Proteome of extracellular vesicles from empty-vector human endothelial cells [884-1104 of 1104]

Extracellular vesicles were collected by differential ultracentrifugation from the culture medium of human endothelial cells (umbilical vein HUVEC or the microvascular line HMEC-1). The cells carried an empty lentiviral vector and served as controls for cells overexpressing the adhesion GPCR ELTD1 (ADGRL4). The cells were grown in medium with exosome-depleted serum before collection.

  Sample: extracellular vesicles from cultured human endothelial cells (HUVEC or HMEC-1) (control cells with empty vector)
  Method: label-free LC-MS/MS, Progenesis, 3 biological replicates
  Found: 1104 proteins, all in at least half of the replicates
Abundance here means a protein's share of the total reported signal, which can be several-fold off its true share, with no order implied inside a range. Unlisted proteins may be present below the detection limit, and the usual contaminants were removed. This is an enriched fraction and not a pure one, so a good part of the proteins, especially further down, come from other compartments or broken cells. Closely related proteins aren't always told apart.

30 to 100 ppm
ACP2: annotated in: lysosome; ADK: annotated in: nucleus and cytoplasm; ADSL; AKAP12: annotated in: cytoplasm and cell cortex; AKR1B1/AKR1A1: annotated in: cytoplasm; ARCN1: annotated in: cytoplasm and Golgi; ARHGAP17: annotated in: membrane and cytoplasm; BCAP31: annotated in: endoplasmic reticulum; BOP1: annotated in: nucleus and nucleolus; C1QTNF3: annotated in: secreted; C4A/C4B: annotated in: secreted and synapse.
CAD: annotated in: cytoplasm and nucleus; CD99: annotated in: membrane; CDC27: annotated in: nucleus and cytoplasm; CHMP3: annotated in: cytoplasm and cytosol; CLTA: annotated in: cytoplasmic vesicle membrane and membrane; CNN3; COL18A1: annotated in: secreted and extracellular space; CTSA: annotated in: lysosome; CYBRD1: annotated in: cell membrane and apical cell membrane; DDX3X: annotated in: cell membrane and nucleus; DDX5/DDX17: annotated in: nucleus and nucleolus.
EIF5: annotated in: cytoplasm; FDPS: annotated in: cytoplasm; FERMT3: annotated in: cell projection and podosome; GALNT2: annotated in: Golgi and secreted; GART; GNA11: annotated in: cell membrane and cytoplasm; GNPNAT1: annotated in: Golgi and endosome membrane; GPS1: annotated in: cytoplasm and nucleus; H1-5: annotated in: nucleus and chromosome; HARS1: annotated in: cytoplasm; HGS: annotated in: cytoplasm and early endosome membrane.
HMGB2: annotated in: nucleus and chromosome; HNRNPR/SYNCRIP: annotated in: nucleus and microsome; HPCAL1/HPCA: annotated in: membrane; HPRT1: annotated in: cytoplasm; HSPA9: annotated in: mitochondrion and nucleus; HSPH1: annotated in: cytoplasm; ICAM1: annotated in: membrane; KHDRBS1: annotated in: nucleus and cytoplasm; LAMB2: annotated in: secreted and extracellular space; LRSAM1: annotated in: cytoplasm; LYAR: annotated in: nucleus and nucleolus.
MAT2A; MATR3: annotated in: nucleus; MRTO4: annotated in: nucleus and nucleolus; NARS1: annotated in: cytoplasm; NCAPD2: annotated in: nucleus and cytoplasm; NUDT5: annotated in: nucleus; PAFAH1B1: annotated in: cytoplasm and cytoskeleton; PAPSS2; PLOD2: annotated in: rough endoplasmic reticulum membrane; PPP1CA: annotated in: cytoplasm and nucleus; PRCP: annotated in: lysosome.
PRDX4: annotated in: cytoplasm and endoplasmic reticulum; PRKAR2A: annotated in: cytoplasm and cell membrane; PSME1; RAB5B: annotated in: cell membrane and early endosome membrane; RAD21/RAD21L1: annotated in: nucleus and chromosome; RALB: annotated in: cell membrane and midbody; RCC1: annotated in: nucleus and chromosome; RECK: annotated in: cell membrane; RP2: annotated in: cell membrane and cell projection; RRBP1: annotated in: endoplasmic reticulum; SEC23A/SEC23B: annotated in: cytoplasmic vesicle and copii-coated vesicle membrane.
SEPTIN10: annotated in: cytoplasm and cytoskeleton; SLCO2A1: annotated in: cell membrane and basal cell membrane; SNRPA1: annotated in: nucleus; SRP68: annotated in: cytoplasm and nucleus; STAB1: annotated in: membrane; STIP1: annotated in: cytoplasm and nucleus; STMN1/STMN2: annotated in: cytoplasm and cytoskeleton; THRAP3: annotated in: nucleus and nucleoplasm; TMEM30A: annotated in: membrane and cell membrane; TRIM25: annotated in: cytoplasm and stress granule; UBE2V1: annotated in: nucleus.
USO1: annotated in: cytoplasm and cytosol; USP14: annotated in: cytoplasm and cell membrane; XPO7: annotated in: cytoplasm and nucleus.

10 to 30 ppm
ABCA3: annotated in: endosome and multivesicular body membrane; ADGRG1: annotated in: cell membrane and secreted; AP1G1: annotated in: Golgi and cytoplasmic vesicle; ARF5: annotated in: Golgi and cytoplasm; ARL8B/ARL8A: annotated in: late endosome membrane and lysosome; ATP6V1H: annotated in: cytoplasmic vesicle and clathrin-coated vesicle membrane; BCAM: annotated in: cell membrane; CAT: annotated in: peroxisome; CBR1: annotated in: cytoplasm; CCAR2: annotated in: nucleus and cytoplasm; CD46: annotated in: cytoplasmic vesicle and secretory vesicle; CDK2: annotated in: cytoplasm and cytoskeleton; CHMP4B/CHMP4BP1: annotated in: cytoplasm and cytosol; CLSTN1/UBE3B: annotated in: postsynaptic cell membrane and endoplasmic reticulum; COL6A3: annotated in: secreted and extracellular space; CORO1B: annotated in: cytoplasm and cytoskeleton; CTSC: annotated in: lysosome; CUL4B: annotated in: cytoplasm and nucleus; DDX39B: annotated in: nucleus and cytoplasm; DIAPH1: annotated in: cell membrane and cell projection; DKC1: annotated in: nucleus and nucleolus; EIF2A; F13A1: annotated in: cytoplasm and secreted; FKBP4: annotated in: cytoplasm and cytosol; FUCA2: annotated in: secreted; FUS: annotated in: nucleus; GCN1: annotated in: cytoplasm; GFUS; GRB2: annotated in: nucleus and cytoplasm; GSTM3: annotated in: cytoplasm.
GSTO1: annotated in: cytoplasm and cytosol; GSTT2: annotated in: cytoplasm and cytosol; GUSB: annotated in: lysosome; HDLBP: annotated in: cytoplasm and nucleus; HNRNPAB: annotated in: nucleus and cytoplasm; HNRNPM: annotated in: nucleus and nucleolus; HSP90B1: annotated in: endoplasmic reticulum and sarcoplasmic reticulum lumen; IDH1: annotated in: cytoplasm and cytosol; IDH2: annotated in: mitochondrion; ILK: annotated in: cell junction and focal adhesion; IPO9: annotated in: cytoplasm and nucleus; ITM2B: annotated in: Golgi and cell membrane; JAK1: annotated in: endomembrane system; KIAA1614; KLC1/KLC2: annotated in: cell projection and growth cone; KRT18/KRT35: annotated in: nucleus and cytoplasm; LRP1: annotated in: cell membrane and membrane; LRRC8A: annotated in: cell membrane and lysosome; LUC7L; LYN: annotated in: cell membrane and nucleus; MAPK3: annotated in: cytoplasm and nucleus; MBD3: annotated in: nucleus and chromosome; MERTK: annotated in: cell membrane; MME: annotated in: cell membrane; MPZL2: annotated in: membrane; NCBP1: annotated in: nucleus and cytoplasm; NQO1: annotated in: cytoplasm and cytosol; NT5C2: annotated in: cytoplasm and cytosol; OTUB1: annotated in: cytoplasm; P2RX4: annotated in: cell membrane and lysosome.
PAFAH1B2: annotated in: cytoplasm; PDIA6: annotated in: endoplasmic reticulum and cell membrane; PFKM: annotated in: cytoplasm; PI4K2A: annotated in: Golgi and membrane raft; PLD3: annotated in: endoplasmic reticulum and lysosome; PLOD3: annotated in: rough endoplasmic reticulum and endoplasmic reticulum; PLSCR1: annotated in: cell membrane and nucleus; POLR1C: annotated in: nucleus and nucleolus; PPP6C: annotated in: mitochondrion and cytoplasm; PTGES3: annotated in: cytoplasm; QARS1: annotated in: cytoplasm and cytosol; RAB8B: annotated in: cell membrane and cytoplasmic vesicle; RANGAP1: annotated in: cytoplasm and nucleus; RAP2A: annotated in: midbody and cell projection; RNPEP: annotated in: secreted; RPL7L1; SCPEP1: annotated in: secreted; SEPTIN8: annotated in: cytoplasm and cytoskeleton; SERPINB6: annotated in: cytoplasm; SERPINB9/SERPINB8/SERPINI2: annotated in: cytoplasm; SERPINH1: annotated in: endoplasmic reticulum; SF3B2: annotated in: nucleus; SLC2A1: annotated in: cell membrane and melanosome; SMC2: annotated in: nucleus and cytoplasm; SMC4: annotated in: nucleus and cytoplasm; SNX3: annotated in: early endosome and cytoplasmic vesicle; SRC: annotated in: cell membrane and mitochondrion; SSRP1: annotated in: nucleus and nucleolus; STAT1: annotated in: cytoplasm and nucleus; STX6: annotated in: Golgi and recycling endosome membrane.
STXBP3: annotated in: cytoplasm and cytosol; SUPT16H: annotated in: nucleus and chromosome; SURF4: annotated in: endoplasmic reticulum and Golgi; TARS1: annotated in: cytoplasm; TCIRG1: annotated in: membrane; TNPO1/TNPO2: annotated in: cytoplasm and nucleus; TOP2A: annotated in: cytoplasm and nucleus; TP53: annotated in: cytoplasm and nucleus; TSN: annotated in: cytoplasm and nucleus; UGDH; UPF1: annotated in: cytoplasm and p-body; USP5: annotated in: cytoplasm and stress granule; USP7: annotated in: nucleus and cytoplasm; USP9X/USP9Y: annotated in: cytoplasm and cytosol; VASP: annotated in: cytoplasm and cytoskeleton; XPO5: annotated in: nucleus and cytoplasm; ZG16B: annotated in: secreted and cytoplasm.

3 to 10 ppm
ALDH9A1: annotated in: cytoplasm and cytosol; ATP5F1B: annotated in: mitochondrion; CDC16: annotated in: cytoplasm and cytoskeleton; CHMP2B: annotated in: cytoplasm and cytosol; COL6A1: annotated in: secreted and extracellular space; CTPS1: annotated in: cytoplasm and cytosol; CUL2: annotated in: nucleus; CUL4A; CYCS: annotated in: mitochondrion; FBLN1: annotated in: secreted and extracellular space; GLOD4: annotated in: mitochondrion; HABP2: annotated in: secreted; HDAC2/HDAC3: annotated in: nucleus and cytoplasm; KRT8: annotated in: cytoplasm and nucleus; MAP1LC3B2: annotated in: cytoplasmic vesicle and autophagosome membrane; MEP1A: annotated in: membrane; POSTN: annotated in: Golgi and secreted; RBBP7: annotated in: nucleus; SAMHD1: annotated in: nucleus and chromosome; SAR1B: annotated in: endoplasmic reticulum and Golgi.
SLC12A6: annotated in: cell membrane and basolateral cell membrane; SLC30A1: annotated in: cell membrane and basolateral cell membrane; SNTB2: annotated in: membrane and cytoplasmic vesicle; TMED7: annotated in: endoplasmic reticulum and Golgi; WASHC5: annotated in: cytoplasm and cytosol.

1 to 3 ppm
ASS1: annotated in: cytoplasm and cytosol; CNOT1: annotated in: cytoplasm and p-body; DMBT1: annotated in: secreted; KRT19; POLD1: annotated in: nucleus; PRKACB: annotated in: cytoplasm and cell membrane.

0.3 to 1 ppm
CPN1: annotated in: secreted and extracellular space; HSP90AB4P: annotated in: cytoplasm.

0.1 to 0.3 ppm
USP15: annotated in: cytoplasm and nucleus.